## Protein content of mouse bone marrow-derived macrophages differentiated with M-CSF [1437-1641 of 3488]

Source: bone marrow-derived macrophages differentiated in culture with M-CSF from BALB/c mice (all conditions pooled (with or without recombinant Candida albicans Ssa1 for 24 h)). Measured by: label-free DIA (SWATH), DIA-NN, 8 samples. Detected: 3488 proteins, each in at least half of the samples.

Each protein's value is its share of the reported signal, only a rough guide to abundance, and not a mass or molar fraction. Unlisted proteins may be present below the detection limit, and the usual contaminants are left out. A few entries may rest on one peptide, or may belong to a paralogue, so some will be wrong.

1437. Tars1 Threonine--tRNA ligase 1, cytoplasmic	100 ppm
1438. Tecr Very-long-chain enoyl-CoA reductase	100 ppm
1439. Rasa4 Ras GTPase-activating protein 4	100 ppm
1440. Mical1 [F-actin]-monooxygenase MICAL1	100 ppm
1441. Vps26c Vacuolar protein sorting-associated protein 26C	100 ppm
1442. Sart3 Spliceosome associated factor 3, U4/U6 recycling protein	100 ppm
1443. Mtarc2 Mitochondrial amidoxime reducing component 2	100 ppm
1444. Ptpn23 Tyrosine-protein phosphatase non-receptor type 23	100 ppm
1445. Hsd17b8 (3R)-3-hydroxyacyl-CoA dehydrogenase	100 ppm
1446. Dpm1 Dolichol-phosphate mannosyltransferase subunit 1	100 ppm
1447. Rexo2 Oligoribonuclease, mitochondrial	100 ppm
1448. Apmap Adipocyte plasma membrane-associated protein	100 ppm
1449. Mcm2 DNA replication licensing factor MCM2	100 ppm
1450. Sae1 SUMO-activating enzyme subunit 1	100 ppm
1451. Aldh1l1 Cytosolic 10-formyltetrahydrofolate dehydrogenase	100 ppm
1452. Malt1 Mucosa-associated lymphoid tissue lymphoma translocation protein 1 homolog	100 ppm, detected in 7 of 8
1453. Mtap S-methyl-5'-thioadenosine phosphorylase	100 ppm
1454. Ndufv2 NADH dehydrogenase [ubiquinone] flavoprotein 2, mitochondrial	100 ppm
1455. Timm50 Mitochondrial import inner membrane translocase subunit TIM50	100 ppm
1456. Pfas Phosphoribosylformylglycinamidine synthase	100 ppm
1457. Rel Proto-oncogene c-Rel	100 ppm
1458. Grk2 Beta-adrenergic receptor kinase 1	100 ppm
1459. Tomm70 Mitochondrial import receptor subunit TOM70	100 ppm
1460. Apobr Apolipoprotein B receptor	100 ppm
1461. Tbcb Tubulin-folding cofactor B	100 ppm
1462. Nap1l4 Nucleosome assembly protein 1-like 4	100 ppm
1463. Dcxr L-xylulose reductase	100 ppm
1464. Snx27 Sorting nexin-27	100 ppm
1465. Upf1 Regulator of nonsense transcripts 1	100 ppm
1466. Degs1 Sphingolipid delta(4)-desaturase DES1	100 ppm
1467. Rbpj Recombining binding protein suppressor of hairless	100 ppm
1468. Atg7 Ubiquitin-like modifier-activating enzyme ATG7	100 ppm
1469. Mcl1 Induced myeloid leukemia cell differentiation protein Mcl-1 homolog	100 ppm
1470. Vac14 Protein VAC14 homolog	100 ppm
1471. Uba6 Ubiquitin-like modifier-activating enzyme 6	100 ppm
1472. Ccar1 Cell division cycle and apoptosis regulator protein 1	100 ppm
1473. Q91V76 Ester hydrolase C11orf54 homolog	99 ppm
1474. Nqo2 Ribosyldihydronicotinamide dehydrogenase [quinone]	99 ppm
1475. Scly Selenocysteine lyase	99 ppm
1476. Btf3l4 Transcription factor BTF3 homolog 4	99 ppm
1477. Casp3 Caspase-3	99 ppm
1478. Cstf2 Cleavage stimulation factor subunit 2	99 ppm
1479. Arf6 ADP-ribosylation factor 6	99 ppm
1480. Dennd4c DENN domain-containing protein 4C	98 ppm
1481. Letm1 Mitochondrial proton/calcium exchanger protein	98 ppm
1482. Scamp2 Secretory carrier-associated membrane protein 2	98 ppm
1483. Hcfc1 Host cell factor 1	98 ppm
1484. Abcd1 ATP-binding cassette sub-family D member 1	98 ppm
1485. Rpl22l1 Ribosomal protein eL22-like 1	98 ppm
1486. Luc7l2 Putative RNA-binding protein Luc7-like 2	98 ppm
1487. Git2 ARF GTPase-activating protein GIT2	98 ppm
1488. Cd63 CD63 antigen	98 ppm
1489. Hnrnpll Heterogeneous nuclear ribonucleoprotein L-like	97 ppm
1490. Nup62 Nuclear pore glycoprotein p62	97 ppm
1491. Cope Coatomer subunit epsilon	97 ppm
1492. Slfn5 Schlafen family member 5	97 ppm
1493. Gars1 Glycine--tRNA ligase	97 ppm
1494. P2rx7 P2X purinoceptor 7	97 ppm
1495. Gsk3b Glycogen synthase kinase-3 beta	97 ppm
1496. Hibadh 3-hydroxyisobutyrate dehydrogenase, mitochondrial	97 ppm
1497. Wdr18 WD repeat-containing protein 18	96 ppm
1498. Bcl2l1 Bcl-2-like protein 1	96 ppm
1499. Commd2 COMM domain-containing protein 2	96 ppm
1500. Pdcd6 Programmed cell death protein 6	96 ppm
1501. Nomo1 BOS complex subunit NOMO1	96 ppm
1502. Mccc2 Methylcrotonoyl-CoA carboxylase beta chain, mitochondrial	96 ppm
1503. Sec11a Signal peptidase complex catalytic subunit SEC11A	96 ppm
1504. Glrx3 Glutaredoxin-3	96 ppm
1505. Osgep tRNA N6-adenosine threonylcarbamoyltransferase	96 ppm
1506. Rpl38 Large ribosomal subunit protein eL38	96 ppm, detected in 7 of 8
1507. Ddx21 Nucleolar RNA helicase 2	96 ppm
1508. Hnrnpdl Heterogeneous nuclear ribonucleoprotein D-like	96 ppm
1509. Fasn Fatty acid synthase	96 ppm
1510. Psmd6 26S proteasome non-ATPase regulatory subunit 6	95 ppm
1511. Vps4a Vacuolar protein sorting-associated protein 4A	95 ppm, detected in 7 of 8
1512. Lsm2 U6 snRNA-associated Sm-like protein LSm2	95 ppm
1513. Hgs Hepatocyte growth factor-regulated tyrosine kinase substrate	95 ppm
1514. Tmem19 Transmembrane protein 19	95 ppm
1515. Pycard Apoptosis-associated speck-like protein containing a CARD	95 ppm
1516. Pgam5 Serine/threonine-protein phosphatase PGAM5, mitochondrial	95 ppm
1517. Ndufb10 NADH dehydrogenase [ubiquinone] 1 beta subcomplex subunit 10	95 ppm
1518. Nudc Nuclear migration protein nudC	95 ppm
1519. Psme3 Proteasome activator complex subunit 3	94 ppm, detected in 7 of 8
1520. Mavs Mitochondrial antiviral-signaling protein	94 ppm
1521. Ssbp1 Single-stranded DNA-binding protein, mitochondrial	94 ppm
1522. Nans N-acetylneuraminate-9-phosphate synthase	94 ppm
1523. Srpra Signal recognition particle receptor subunit alpha	94 ppm
1524. Sec23ip SEC23-interacting protein	94 ppm
1525. Hspbp1 Hsp70-binding protein 1	94 ppm, detected in 7 of 8
1526. Cacybp Calcyclin-binding protein	94 ppm
1527. Acsl4 Long-chain-fatty-acid--CoA ligase 4	93 ppm
1528. Pdxdc1 Pyridoxal-dependent decarboxylase domain-containing protein 1	93 ppm
1529. Cbr2 Carbonyl reductase [NADPH] 2	93 ppm
1530. Alad Delta-aminolevulinic acid dehydratase	93 ppm
1531. Mrps22 Small ribosomal subunit protein mS22	93 ppm
1532. Galk1 Galactokinase	93 ppm
1533. Sypl1 Synaptophysin-like protein 1	93 ppm
1534. Oasl2 2'-5'-oligoadenylate synthase-like protein 2	93 ppm, detected in 7 of 8
1535. Lbr Delta(14)-sterol reductase LBR	93 ppm
1536. Kdm1a Lysine-specific histone demethylase 1A	93 ppm
1537. Cadm1 Cell adhesion molecule 1	93 ppm
1538. Pmpca Mitochondrial-processing peptidase subunit alpha	93 ppm
1539. Nucb2 Nucleobindin-2	93 ppm, detected in 7 of 8
1540. Itsn1 Intersectin-1	92 ppm
1541. Vkorc1 Vitamin K epoxide reductase complex subunit 1	92 ppm
1542. Cpa1 Carboxypeptidase A1	92 ppm, detected in 6 of 8
1543. Ptpn7 Tyrosine-protein phosphatase non-receptor type 7	92 ppm
1544. Bak1 Bcl-2 homologous antagonist/killer	92 ppm
1545. Spag9 C-Jun-amino-terminal kinase-interacting protein 4	92 ppm
1546. Coa3 Cytochrome c oxidase assembly factor 3 homolog, mitochondrial	92 ppm
1547. Slc25a22 Mitochondrial glutamate carrier 1	92 ppm
1548. Cd2bp2 CD2 antigen cytoplasmic tail-binding protein 2	92 ppm, detected in 7 of 8
1549. Msra Mitochondrial peptide methionine sulfoxide reductase	92 ppm
1550. Casp8 Caspase-8	92 ppm
1551. Ppm1a Protein phosphatase 1A	92 ppm
1552. Ndufa5 NADH dehydrogenase [ubiquinone] 1 alpha subcomplex subunit 5	92 ppm
1553. Evi2b Protein EVI2B	92 ppm
1554. Irf5 Interferon regulatory factor 5	92 ppm
1555. Ergic1 Endoplasmic reticulum-Golgi intermediate compartment protein 1	92 ppm
1556. Rdh11 Retinol dehydrogenase 11	92 ppm
1557. Sp100 Nuclear autoantigen Sp-100	92 ppm
1558. Khdrbs1 KH domain-containing, RNA-binding, signal transduction-associated protein 1	92 ppm
1559. Mitf Microphthalmia-associated transcription factor	92 ppm
1560. Rdx Radixin	91 ppm
1561. Cbfb Core-binding factor subunit beta	91 ppm
1562. Vma22 Vacuolar ATPase assembly protein VMA22	91 ppm
1563. Ndufa9 NADH dehydrogenase [ubiquinone] 1 alpha subcomplex subunit 9, mitochondrial	91 ppm
1564. Pcmt1 Protein-L-isoaspartate(D-aspartate) O-methyltransferase	91 ppm
1565. Csnk2a1 Casein kinase II subunit alpha	91 ppm
1566. Stxbp5 Syntaxin-binding protein 5	91 ppm
1567. Nup93 Nuclear pore complex protein Nup93	91 ppm
1568. Metap1 Methionine aminopeptidase 1	91 ppm, detected in 7 of 8
1569. Cdc5l Cell division cycle 5-like protein	91 ppm
1570. Agk Acylglycerol kinase, mitochondrial	91 ppm
1571. Tubg1/Tubg2 Tubulin gamma-1 chain	91 ppm, detected in 7 of 8
1572. Fkbp4 Peptidyl-prolyl cis-trans isomerase FKBP4	91 ppm
1573. Tmco1 Calcium load-activated calcium channel	90 ppm
1574. Rpl39 Large ribosomal subunit protein eL39	90 ppm
1575. Hnrnpul1 Heterogeneous nuclear ribonucleoprotein U-like protein 1	90 ppm
1576. Srrt Serrate RNA effector molecule homolog	90 ppm
1577. Ogfr Opioid growth factor receptor	90 ppm
1578. Spg21 Maspardin	90 ppm
1579. Pltp Phospholipid transfer protein	90 ppm
1580. Abi3 ABI gene family member 3	90 ppm
1581. Ptk2b Protein-tyrosine kinase 2-beta	90 ppm
1582. Rap1a Ras-related protein Rap-1A	90 ppm
1583. Ppp1r12a Protein phosphatase 1 regulatory subunit 12A	90 ppm
1584. Rab4b Ras-related protein Rab-4B	90 ppm
1585. Epx Eosinophil peroxidase	90 ppm
1586. Bmp2k BMP-2-inducible protein kinase	89 ppm
1587. Ugdh UDP-glucose 6-dehydrogenase	89 ppm
1588. Acad10 Acyl-CoA dehydrogenase family member 10	89 ppm
1589. Ptpn11 Tyrosine-protein phosphatase non-receptor type 11	89 ppm
1590. Synj1 Synaptojanin-1	89 ppm
1591. Chd4 Chromodomain-helicase-DNA-binding protein 4	89 ppm
1592. Xrn2 5'-3' exoribonuclease 2	89 ppm
1593. Edc4 Enhancer of mRNA-decapping protein 4	89 ppm
1594. Sf3a3 Splicing factor 3A subunit 3	89 ppm
1595. Nrp1 Neuropilin-1	89 ppm
1596. Gga1 ADP-ribosylation factor-binding protein GGA1	89 ppm
1597. Has1 Hyaluronan synthase 1	89 ppm, detected in 4 of 8
1598. Nipsnap3b Protein NipSnap homolog 3B	89 ppm
1599. Pnn Pinin	89 ppm
1600. Stap1 Signal-transducing adaptor protein 1	89 ppm
1601. Tbc1d23 TBC1 domain family member 23	88 ppm
1602. Mylk2 Myosin light chain kinase 2, skeletal/cardiac muscle	88 ppm, detected in 4 of 8
1603. Yars1 Tyrosine--tRNA ligase, cytoplasmic	88 ppm
1604. Gbp5 Guanylate-binding protein 5	88 ppm, detected in 6 of 8
1605. Cc2d1a Coiled-coil and C2 domain-containing protein 1A	88 ppm, detected in 6 of 8
1606. Q9D7E4 UPF0449 protein C19orf25 homolog	88 ppm
1607. Ttc1 Tetratricopeptide repeat protein 1	88 ppm
1608. Trafd1 TRAF-type zinc finger domain-containing protein 1	88 ppm, detected in 7 of 8
1609. Rabep1 Rab GTPase-binding effector protein 1	88 ppm
1610. Cbx3 Chromobox protein homolog 3	88 ppm
1611. Pla2g7 Platelet-activating factor acetylhydrolase	88 ppm
1612. Fam3c Protein FAM3C	88 ppm
1613. Igsf8 Immunoglobulin superfamily member 8	88 ppm
1614. Atad3a ATPase family AAA domain-containing protein 3A	88 ppm
1615. Usp7 Ubiquitin carboxyl-terminal hydrolase 7	88 ppm
1616. Slc2a1 Solute carrier family 2, facilitated glucose transporter member 1	88 ppm
1617. Mcm7 DNA replication licensing factor MCM7	88 ppm
1618. Prrc2a Protein PRRC2A	88 ppm, detected in 7 of 8
1619. Arrb1 Beta-arrestin-1	88 ppm
1620. Nsun2 RNA cytosine C(5)-methyltransferase NSUN2	88 ppm
1621. Chchd3 MICOS complex subunit Mic19	87 ppm
1622. Tmem214 Transmembrane protein 214	87 ppm
1623. Prpsap2 Phosphoribosyl pyrophosphate synthase-associated protein 2	87 ppm
1624. Nmral1 NmrA-like family domain-containing protein 1	87 ppm
1625. Tnpo1 Transportin-1	87 ppm
1626. Gorasp2 Golgi reassembly-stacking protein 2	87 ppm
1627. Timm8a1 Mitochondrial import inner membrane translocase subunit Tim8 A	87 ppm
1628. Hip1 Huntingtin-interacting protein 1	87 ppm
1629. Exoc8 Exocyst complex component 8	87 ppm
1630. Trim25 E3 ubiquitin/ISG15 ligase TRIM25	87 ppm
1631. C1qbp Complement component 1 Q subcomponent-binding protein, mitochondrial	87 ppm
1632. Sphk2 Sphingosine kinase 2	87 ppm
1633. Bloc1s1 Biogenesis of lysosome-related organelles complex 1 subunit 1	87 ppm
1634. Cox6a1 Cytochrome c oxidase subunit 6A1, mitochondrial	87 ppm
1635. Tra2b Transformer-2 protein homolog beta	87 ppm
1636. Apobec1 C->U-editing enzyme APOBEC-1	87 ppm
1637. Aldoc Fructose-bisphosphate aldolase C	87 ppm, detected in 7 of 8
1638. Stat5b Signal transducer and activator of transcription 5B	86 ppm
1639. Tial1 Nucleolysin TIAR	86 ppm
1640. Iah1 Isoamyl acetate-hydrolyzing esterase 1 homolog	86 ppm, detected in 7 of 8
1641. Gpd1l Glycerol-3-phosphate dehydrogenase 1-like protein	86 ppm, detected in 7 of 8